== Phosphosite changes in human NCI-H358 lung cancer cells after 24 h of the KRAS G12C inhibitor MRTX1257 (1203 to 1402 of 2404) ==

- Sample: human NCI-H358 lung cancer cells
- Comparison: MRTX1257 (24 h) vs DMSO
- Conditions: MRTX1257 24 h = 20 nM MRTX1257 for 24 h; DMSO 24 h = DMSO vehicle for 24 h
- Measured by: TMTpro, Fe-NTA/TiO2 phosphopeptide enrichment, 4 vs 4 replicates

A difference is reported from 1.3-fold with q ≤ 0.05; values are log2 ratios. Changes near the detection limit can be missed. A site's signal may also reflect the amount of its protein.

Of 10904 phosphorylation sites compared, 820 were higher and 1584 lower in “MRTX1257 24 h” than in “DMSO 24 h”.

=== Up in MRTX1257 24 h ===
Serine/arginine repetitive matrix protein 2 (SRRM2 S1152) [Q9UQ35]: +0.4, 4/4 agree, q=0.02; Serine/arginine repetitive matrix protein 2 (SRRM2 S1896) [Q9UQ35]: +0.4, 4/4 agree, q=0.01; Neuroblast differentiation-associated protein AHNAK (AHNAK S5577) [Q09666]: +0.4, 4/4 agree, q=0.01; Nuclear receptor corepressor 1 (NCOR1 S1111) [O75376]: +0.4, 4/4 agree, q=0.007; RalA-binding protein 1 (RALBP1 T27) [Q15311]: +0.4, 4/4 agree, q=0.003; NHS-like protein 3 (NHSL3 S504) [Q9P206]: +0.4, 4/4 agree, q=0.01; G patch domain-containing protein 8 (GPATCH8 S1081) [Q9UKJ3]: +0.4, 4/4 agree, q=0.003; Chromodomain-helicase-DNA-binding protein 2 (CHD2 S1807) [O14647]: +0.4, 4/4 agree, q=0.008; Nuclear receptor corepressor 2 (NCOR2 S2453) [Q9Y618]: +0.4, 4/4 agree, q=0.02; Exocyst complex component 1 (EXOC1 S473) [Q9NV70]: +0.4, 4/4 agree, q=0.05; Signal-induced proliferation-associated 1-like protein 1 (SIPA1L1 S1149) [O43166]: +0.4, 4/4 agree, q=0.006; Zinc finger protein 784 (ZNF784 T37) [Q8NCA9]: +0.4, 4/4 agree, q=0.004; Zinc finger C3H1 domain-containing protein (ZFC3H1 S1303) [O60293]: +0.4, 4/4 agree, q=0.02; Transcription factor Gibbin (AHDC1 S1549) [Q5TGY3]: +0.4, 4/4 agree, q=0.009; Histone-lysine N-methyltransferase 2D (KMT2D S4738) [O14686]: +0.4, 4/4 agree, q=0.02; BCLAF1 and THRAP3 family member 3 (BCLAF3 S100) [A2AJT9]: +0.4, 4/4 agree, q=0.01; Nuclear autoantigen Sp-100 (SP100 S191) [P23497]: +0.4, 4/4 agree, q=0.01; Protein CASC3 (CASC3 S363) [O15234]: +0.4, 4/4 agree, q=0.009; Nuclear transcription factor Y subunit alpha (NFYA S326) [P23511]: +0.4, 4/4 agree, q=0.03.
Genetic suppressor element 1 (GSE1 S840) [Q14687]: +0.4, 4/4 agree, q=0.009; Alpha-1-syntrophin (SNTA1 S201) [Q13424]: +0.4, 4/4 agree, q=0.02; Nuclear receptor corepressor 1 (NCOR1 S2136) [O75376]: +0.4, 4/4 agree, q=0.02; HEAT repeat-containing protein 6 (HEATR6 S336) [Q6AI08]: +0.4, 4/4 agree, q=0.004; Rab5 GDP/GTP exchange factor (RABGEF1 S124) [Q9UJ41]: +0.4, 4/4 agree, q=0.02; Nuclear autoantigenic sperm protein (NASP S451) [P49321]: +0.4, 4/4 agree, q=0.03; Serine/arginine repetitive matrix protein 2 (SRRM2 S1124) [Q9UQ35]: +0.4, 4/4 agree, q=0.002; Single-stranded DNA-binding protein 3 (SSBP3 S347) [Q9BWW4]: +0.4, 4/4 agree, q=0.02; Chromobox protein homolog 3 (CBX3 S99) [Q13185]: +0.4, 4/4 agree, q=0.01; GATOR1 complex protein DEPDC5 (DEPDC5 S503) [O75140]: +0.4, 4/4 agree, q=0.02; Synaptosomal-associated protein 23 (SNAP23 S20) [O00161]: +0.4, 4/4 agree, q=0.03; HMG box-containing protein 1 (HBP1 T429) [O60381]: +0.4, 4/4 agree, q=0.03; Neuroblast differentiation-associated protein AHNAK (AHNAK S5737) [Q09666]: +0.4, 4/4 agree, q=0.02; Thymocyte nuclear protein 1 (THYN1 S14) [Q9P016]: +0.4, 4/4 agree, q=0.006; Cip1-interacting zinc finger protein (CIZ1 T244) [Q9ULV3]: +0.4, 4/4 agree, q=0.008; Atrophin-1 (ATN1 S632) [P54259]: +0.4, 4/4 agree, q=0.04; Serine/arginine repetitive matrix protein 1 (SRRM1 S638) [Q8IYB3]: +0.4, 4/4 agree, q=0.03; Serine/arginine-rich splicing factor 4 (SRSF4 S78) [Q08170]: +0.4, 4/4 agree, q=0.02; Synergin gamma (SYNRG S936) [Q9UMZ2]: +0.4, 4/4 agree, q=0.004.
Band 4.1-like protein 4B (EPB41L4B T369) [Q9H329]: +0.4, 4/4 agree, q=0.03; Splicing factor 3B subunit 2 (SF3B2 S861) [Q13435]: +0.4, 4/4 agree, q=0.02; Serine/threonine-protein kinase PRP4 homolog (PRP4K S387) [Q13523]: +0.4, 4/4 agree, q=0.004; MAP7 domain-containing protein 1 (MAP7D1 S116) [Q3KQU3]: +0.4, 4/4 agree, q=0.007; Lysine-specific demethylase 5B (KDM5B S1383) [Q9UGL1]: +0.4, 4/4 agree, q=0.04; Proline-rich protein 12 (PRR12 T738) [Q9ULL5]: +0.4, 4/4 agree, q=0.004; Protein SON (SON T959) [P18583]: +0.4, 4/4 agree, q=0.005; RBBP8 N-terminal-like protein (RBBP8NL S250) [Q8NC74]: +0.4, 4/4 agree, q=0.03; NK-tumor recognition protein (NKTR S463) [P30414]: +0.4, 4/4 agree, q=0.02; AT-rich interactive domain-containing protein 1A (ARID1A S1944) [O14497]: +0.4, 4/4 agree, q=0.02; PDZ and LIM domain protein 2 (PDLIM2 S134) [Q96JY6]: +0.4, 4/4 agree, q=0.02; TP53-binding protein 1 (TP53BP1 S1113) [Q12888]: +0.4, 4/4 agree, q=0.03; Regulation of nuclear pre-mRNA domain-containing protein 2 (RPRD2 T723) [Q5VT52]: +0.4, 4/4 agree, q=0.002; Zinc finger and BTB domain-containing protein 17 (ZBTB17 S120) [Q13105]: +0.4, 4/4 agree, q=0.02; Corepressor interacting with RBPJ 1 (CIR1 S202) [Q86X95]: +0.4, 4/4 agree, q=0.01; Probable ATP-dependent RNA helicase DDX23 (DDX23 S109) [Q9BUQ8]: +0.4, 4/4 agree, q=0.01; Misshapen-like kinase 1 (MINK1 S778) [Q8N4C8]: +0.4, 4/4 agree, q=0.002; LIM domain and actin-binding protein 1 (LIMA1 S609) [Q9UHB6]: +0.4, 4/4 agree, q=0.03; Transcriptional regulator ATRX (ATRX S34) [P46100]: +0.4, 4/4 agree, q=0.02.
Nuclear receptor corepressor 1 (NCOR1 Y1476) [O75376]: +0.4, 4/4 agree, q=0.006; WD repeat-containing protein 44 (WDR44 T219) [Q5JSH3]: +0.4, 4/4 agree, q=0.02; Serine/threonine-protein phosphatase 1 regulatory subunit 10 (PPP1R10 S545) [Q96QC0]: +0.4, 4/4 agree, q=0.01; Calmodulin-regulated spectrin-associated protein 3 (CAMSAP3 S1031) [Q9P1Y5]: +0.4, 4/4 agree, q=0.02; RNA N(6)-adenosine-methyltransferase METTL16 (METTL16 S419) [Q86W50]: +0.4, 4/4 agree, q=0.03; Chromobox protein homolog 3 (CBX3 S95) [Q13185]: +0.4, 4/4 agree, q=0.01; Histone-lysine N-methyltransferase 2A (KMT2A T2814) [Q03164]: +0.4, 4/4 agree, q=0.04; Calmodulin-regulated spectrin-associated protein 3 (CAMSAP3 S756) [Q9P1Y5]: +0.4, 4/4 agree, q=0.009; E3 ubiquitin-protein ligase RNF31 (RNF31 S437) [Q96EP0]: +0.4, 4/4 agree, q=0.01; Regulation of nuclear pre-mRNA domain-containing protein 2 (RPRD2 S593) [Q5VT52]: +0.4, 4/4 agree, q=0.01; Serine/arginine repetitive matrix protein 2 (SRRM2 S1919) [Q9UQ35]: +0.4, 4/4 agree, q=0.04; Genetic suppressor element 1 (GSE1 S1101) [Q14687]: +0.4, 4/4 agree, q=0.009; Desmoplakin (DSP S2821) [P15924]: +0.4, 4/4 agree, q=0.01; Transmembrane protease serine 13 (TMPRSS13 S70) [Q9BYE2]: +0.4, 4/4 agree, q=0.02; Heterogeneous nuclear ribonucleoprotein U-like protein 2 (HNRNPUL2 S185) [Q1KMD3]: +0.4, 4/4 agree, q=0.03; Forkhead box protein K1 (FOXK1 T436) [P85037]: +0.4, 4/4 agree, q=0.04; Leucine-rich repeat flightless-interacting protein 1 (LRRFIP1 S68) [Q32MZ4]: +0.4, 4/4 agree, q=0.02; BUD13 homolog (BUD13 S240) [Q9BRD0]: +0.4, 4/4 agree, q=0.009; Zinc fingers and homeoboxes protein 2 (ZHX2 T37) [Q9Y6X8]: +0.4, 4/4 agree, q=0.007.
DEP domain-containing mTOR-interacting protein (DEPTOR S244) [Q8TB45]: +0.4, 4/4 agree, q=0.02; 17S U2 SnRNP complex component HTATSF1 (HTATSF1 S529) [O43719]: +0.4, 4/4 agree, q=0.005; Smad nuclear-interacting protein 1 (SNIP1 S202) [Q8TAD8]: +0.4, 4/4 agree, q=0.02; Neuron navigator 1 (NAV1 S672) [Q8NEY1]: +0.4, 4/4 agree, q=0.04; Adenomatous polyposis coli protein (APC S2557) [P25054]: +0.4, 4/4 agree, q=0.04; Cyclin-dependent kinase 12 (CDK12 S423) [Q9NYV4]: +0.4, 4/4 agree, q=0.002; Protein DEK (DEK T13) [P35659]: +0.4, 4/4 agree, q=0.02; Protein PML (PML T409) [P29590]: +0.4, 4/4 agree, q=0.04; Small acidic protein (SMAP S17) [O00193]: +0.4, 4/4 agree, q=0.004; Eukaryotic translation initiation factor 4 gamma 2 (EIF4G2 T508) [P78344]: +0.4, 4/4 agree, q=0.01; Transcription elongation factor A protein-like 4 (TCEAL4 S102) [Q96EI5]: +0.4, 4/4 agree, q=0.02; Rap guanine nucleotide exchange factor 1 (RAPGEF1 S296) [Q13905]: +0.4, 4/4 agree, q=0.01; Arginine-glutamic acid dipeptide repeats protein (RERE S594) [Q9P2R6]: +0.4, 4/4 agree, q=0.05; Transcriptional regulator ATRX (ATRX S677) [P46100]: +0.4, 4/4 agree, q=0.01; Sorting nexin-15 (SNX15 T148) [Q9NRS6]: +0.4, 4/4 agree, q=0.03; AT-rich interactive domain-containing protein 4A (ARID4A S716) [P29374]: +0.4, 4/4 agree, q=0.02; Serine/threonine-protein kinase PRP4 homolog (PRP4K S241) [Q13523]: +0.4, 4/4 agree, q=0.02; Negative elongation factor A (NELFA S360) [Q9H3P2]: +0.4, 4/4 agree, q=0.009; Band 4.1-like protein 1 (EPB41L1 S544) [Q9H4G0]: +0.4, 4/4 agree, q=0.03.
Integrator complex subunit 10 (INTS10 S382) [Q9NVR2]: +0.4, 4/4 agree, q=0.03; Alsin (ALS2 S492) [Q96Q42]: +0.4, 4/4 agree, q=0.05; Syntaxin-17 (STX17 S289) [P56962]: +0.4, 4/4 agree, q=0.003; Protein mono-ADP-ribosyltransferase PARP4 (PARP4 T101) [Q9UKK3]: +0.4, 4/4 agree, q=0.006; mRNA-decapping enzyme 1A (DCP1A T401) [Q9NPI6]: +0.4, 4/4 agree, q=0.03.

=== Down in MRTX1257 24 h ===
KN motif and ankyrin repeat domain-containing protein 2 (KANK2 S540) [Q63ZY3]: -0.8, 4/4 agree, q=0.001; Targeting protein for Xklp2 (TPX2 S292) [Q9ULW0]: -0.8, 4/4 agree, q=0.001; Centrosomal protein of 170 kDa protein B (CEP170B T1285) [Q9Y4F5]: -0.8, 4/4 agree, q=0.006; E3 ubiquitin-protein ligase UBR5 (UBR5 S1549) [O95071]: -0.8, 4/4 agree, q=0.002; Protein moonraker (KIAA0753 S287) [Q2KHM9]: -0.8, 4/4 agree, q=0.02; MYND-type zinc finger-containing chromatin reader ZMYND8 (ZMYND8 S547) [Q9ULU4]: -0.8, 4/4 agree, q=0.0002; Arginine/serine-rich coiled-coil protein 2 (RSRC2 S105) [Q7L4I2]: -0.8, 4/4 agree, q=0.0004; A-kinase anchor protein 1, mitochondrial (AKAP1 S445) [Q92667]: -0.8, 4/4 agree, q=0.001; RecQ-like DNA helicase BLM (BLM S328) [P54132]: -0.8, 4/4 agree, q=0.02; Centrosomal protein of 55 kDa (CEP55 S428) [Q53EZ4]: -0.8, 4/4 agree, q=0.0008; Inactive tyrosine-protein kinase PRAG1 (PRAG1 S148) [Q86YV5]: -0.8, 4/4 agree, q=0.01; DNA replication licensing factor MCM4 (MCM4 T110) [P33991]: -0.8, 4/4 agree, q=0.003.
Rho GTPase-activating protein 39 (ARHGAP39 S303) [Q9C0H5]: -0.8, 4/4 agree, q=0.004; Breast cancer anti-estrogen resistance protein 3 (BCAR3 S290) [O75815]: -0.8, 4/4 agree, q=0.003; Akirin-2 (AKIRIN2 S21) [Q53H80]: -0.8, 4/4 agree, q=0.004; Treslin (TICRR S1045) [Q7Z2Z1]: -0.8, 4/4 agree, q=0.0007; Histone-lysine N-methyltransferase NSD2 (NSD2 S121) [O96028]: -0.8, 4/4 agree, q=0.002; Sciellin (SCEL S312) [O95171]: -0.8, 4/4 agree, q=0.0004; ESF1 homolog (ESF1 S198) [Q9H501]: -0.8, 4/4 agree, q=0.002; TRIO and F-actin-binding protein (TRIOBP S1796) [Q9H2D6]: -0.8, 4/4 agree, q=0.001; Supervillin (SVIL S1322) [O95425]: -0.8, 4/4 agree, q=0.02; Zinc finger protein 40 (HIVEP1 S65) [P15822]: -0.8, 4/4 agree, q=0.0007; Nucleolar protein 8 (NOL8 S660) [Q76FK4]: -0.8, 4/4 agree, q=0.0004; Alpha-taxilin (TXLNA S515) [P40222]: -0.8, 4/4 agree, q=0.0004.
MKI67 FHA domain-interacting nucleolar phosphoprotein (NIFK T234) [Q9BYG3]: -0.8, 4/4 agree, q=0.02; A-kinase anchor protein 10, mitochondrial (AKAP10 S187) [O43572]: -0.8, 4/4 agree, q=0.0005; Ribosome quality control complex subunit NEMF (NEMF S831) [O60524]: -0.8, 4/4 agree, q=0.0004; Cytospin-A (SPECC1L S384) [Q69YQ0]: -0.8, 4/4 agree, q=0.005; CTP synthase 1 (CTPS1 S575) [P17812]: -0.8, 4/4 agree, q=0.006; ZZ-type zinc finger-containing protein 3 (ZZZ3 S113) [Q8IYH5]: -0.8, 4/4 agree, q=0.01; Ceroid-lipofuscinosis neuronal protein 6 (CLN6 S31) [Q9NWW5]: -0.8, 4/4 agree, q=0.02; Coiled-coil domain-containing protein 86 (CCDC86 S58) [Q9H6F5]: -0.8, 4/4 agree, q=0.004; E3 ubiquitin-protein ligase RNF113A (RNF113A S6) [O15541]: -0.8, 4/4 agree, q=0.0002; Zinc finger protein 609 (ZNF609 T722) [O15014]: -0.8, 4/4 agree, q=0.003; Inactive ubiquitin thioesterase OTULINL (OTULINL S6) [Q9NUU6]: -0.8, 4/4 agree, q=0.03; Breast cancer anti-estrogen resistance protein 3 (BCAR3 S78) [O75815]: -0.8, 4/4 agree, q=0.009.
Mitotic checkpoint serine/threonine-protein kinase BUB1 (BUB1 S655) [O43683]: -0.8, 4/4 agree, q=0.005; SH3 domain-containing protein 19 (SH3D19 S275) [Q5HYK7]: -0.8, 4/4 agree, q=0.002; SNW domain-containing protein 1 (SNW1 S224) [Q13573]: -0.8, 4/4 agree, q=0.007; Serine/arginine repetitive matrix protein 2 (SRRM2 S424) [Q9UQ35]: -0.8, 4/4 agree, q=0.007; Triple functional domain protein (TRIO S2417) [O75962]: -0.8, 4/4 agree, q=0.002; 182 kDa tankyrase-1-binding protein (TNKS1BP1 S1138) [Q9C0C2]: -0.8, 4/4 agree, q=0.0006; Ephrin type-B receptor 2 (EPHB2 S776) [P29323]: -0.8, 4/4 agree, q=0.006; Biorientation of chromosomes in cell division protein 1-like 1 (BOD1L1 S2954) [Q8NFC6]: -0.8, 4/4 agree, q=0.0008; Cell death regulator Aven (AVEN S261) [Q9NQS1]: -0.8, 4/4 agree, q=0.0006; Phostensin (PPP1R18 S368) [Q6NYC8]: -0.8, 4/4 agree, q=0.0002; Eukaryotic translation initiation factor 4B (EIF4B S459) [P23588]: -0.8, 4/4 agree, q=0.03; Protein Shroom1 (SHROOM1 S224) [Q2M3G4]: -0.8, 4/4 agree, q=0.01.
TP53-binding protein 1 (TP53BP1 S1430) [Q12888]: -0.8, 4/4 agree, q=0.0007; SH2/SH3 adapter protein NCK1 (NCK1 S85) [P16333]: -0.8, 4/4 agree, q=0.0004; RNA polymerase II-associated protein 1 (RPAP1 T321) [Q9BWH6]: -0.8, 4/4 agree, q=0.008; Targeting protein for Xklp2 (TPX2 S293) [Q9ULW0]: -0.8, 4/4 agree, q=0.002; Biorientation of chromosomes in cell division protein 1-like 1 (BOD1L1 S2905) [Q8NFC6]: -0.8, 4/4 agree, q=0.0004; Nuclear factor NF-kappa-B p105 subunit (NFKB1 S893) [P19838]: -0.8, 4/4 agree, q=0.001; WD repeat-containing protein 62 (WDR62 S1123) [O43379]: -0.8, 4/4 agree, q=0.03; ATP-citrate synthase (ACLY T453) [P53396]: -0.8, 4/4 agree, q=0.0009; Anillin (ANLN S388) [Q9NQW6]: -0.8, 4/4 agree, q=0.01; Nucleolar RNA helicase 2 (DDX21 S751) [Q9NR30]: -0.8, 4/4 agree, q=0.02; Zinc finger protein 318 (ZNF318 T1883) [Q5VUA4]: -0.8, 4/4 agree, q=0.01; Ribosomal protein S6 kinase beta-1 (RPS6KB1 S447) [P23443]: -0.8, 4/4 agree, q=0.002.
Reticulon-3 (RTN3 S229) [O95197]: -0.8, 4/4 agree, q=0.0006; MAX gene-associated protein (MGA S607) [Q8IWI9]: -0.8, 4/4 agree, q=0.001; Mitotic checkpoint serine/threonine-protein kinase BUB1 (BUB1 S596) [O43683]: -0.8, 4/4 agree, q=0.002; IQ motif and SEC7 domain-containing protein 1 (IQSEC1 S107) [Q6DN90]: -0.8, 4/4 agree, q=0.005; m7GpppN-mRNA hydrolase (DCP2 S329) [Q8IU60]: -0.8, 4/4 agree, q=0.0005; Trinucleotide repeat-containing gene 6A protein (TNRC6A S943) [Q8NDV7]: -0.8, 4/4 agree, q=0.006; Kinesin-like protein KIF20B (KIF20B S1740) [Q96Q89]: -0.8, 4/4 agree, q=0.002; Membrane-associated tyrosine- and threonine-specific cdc2-inhibitory kinase (PKMYT1 S143) [Q99640]: -0.8, 4/4 agree, q=0.008; Protein Niban 2 (NIBAN2 S646) [Q96TA1]: -0.8, 4/4 agree, q=0.006; G2 and S phase-expressed protein 1 (GTSE1 S157) [Q9NYZ3]: -0.8, 4/4 agree, q=0.002; SWI/SNF-related matrix-associated actin-dependent regulator of chromatin subfamily A member 5 (SMARCA5 S116) [O60264]: -0.8, 4/4 agree, q=0.001; Adenine phosphoribosyltransferase (APRT S30) [P07741]: -0.8, 4/4 agree, q=0.006.
High mobility group protein HMGI-C (HMGA2 S44) [P52926]: -0.8, 4/4 agree, q=0.0009; Proline-rich protein 12 (PRR12 T1705) [Q9ULL5]: -0.8, 4/4 agree, q=0.0004; Formin-binding protein 1 (FNBP1 S497) [Q96RU3]: -0.8, 4/4 agree, q=0.02; Chromobox protein homolog 3 (CBX3 S93) [Q13185]: -0.8, 4/4 agree, q=0.0005; Ribosomal L1 domain-containing protein 1 (RSL1D1 T464) [O76021]: -0.8, 4/4 agree, q=0.03; Biorientation of chromosomes in cell division protein 1-like 1 (BOD1L1 S870) [Q8NFC6]: -0.8, 4/4 agree, q=0.008; Protein PAXX (PAXX S148) [Q9BUH6]: -0.8, 4/4 agree, q=0.0009; AT-rich interactive domain-containing protein 2 (ARID2 T1726) [Q68CP9]: -0.8, 4/4 agree, q=0.004; Protein bicaudal D homolog 2 (BICD2 S615) [Q8TD16]: -0.8, 4/4 agree, q=0.002; Ankycorbin (RAI14 S318) [Q9P0K7]: -0.8, 4/4 agree, q=0.02; PWWP domain-containing protein 2A (PWWP2A S525) [Q96N64]: -0.8, 4/4 agree, q=0.01; ATPase WRNIP1 (WRNIP1 S75) [Q96S55]: -0.8, 4/4 agree, q=0.0006.
La-related protein 7 (LARP7 S298) [Q4G0J3]: -0.8, 4/4 agree, q=0.0007; Transcription factor 19 (TCF19 T263) [Q9Y242]: -0.8, 4/4 agree, q=0.001; tRNA-specific adenosine deaminase 1 (ADAT1 S191) [Q9BUB4]: -0.8, 4/4 agree, q=0.0005; Protein capicua homolog (CIC S1186) [Q96RK0]: -0.8, 4/4 agree, q=0.004; Breast cancer anti-estrogen resistance protein 1 (BCAR1 S428) [P56945]: -0.8, 4/4 agree, q=0.02; E3 ubiquitin-protein ligase RAD18 (RAD18 S471) [Q9NS91]: -0.8, 4/4 agree, q=0.003; Golgi-specific brefeldin A-resistance guanine nucleotide exchange factor 1 (GBF1 S1774) [Q92538]: -0.8, 4/4 agree, q=0.007; Probable ATP-dependent RNA helicase DDX17 (DDX17 S599) [Q92841]: -0.8, 4/4 agree, q=0.002; Protein PRRC2C (PRRC2C S2105) [Q9Y520]: -0.8, 4/4 agree, q=0.005; Protein DBF4 homolog A (DBF4 S508) [Q9UBU7]: -0.8, 4/4 agree, q=0.0008; Protein PRRC2C (PRRC2C S2013) [Q9Y520]: -0.8, 4/4 agree, q=0.009; Forkhead box protein K2 (FOXK2 S170) [Q01167]: -0.8, 4/4 agree, q=0.001.
Huntingtin (HTT S1199) [P42858]: -0.8, 4/4 agree, q=0.005; Cip1-interacting zinc finger protein (CIZ1 S838) [Q9ULV3]: -0.8, 4/4 agree, q=0.002; Zinc finger MYM-type protein 3 (ZMYM3 T826) [Q14202]: -0.8, 4/4 agree, q=0.005; PHD finger protein 14 (PHF14 S835) [O94880]: -0.8, 4/4 agree, q=0.003.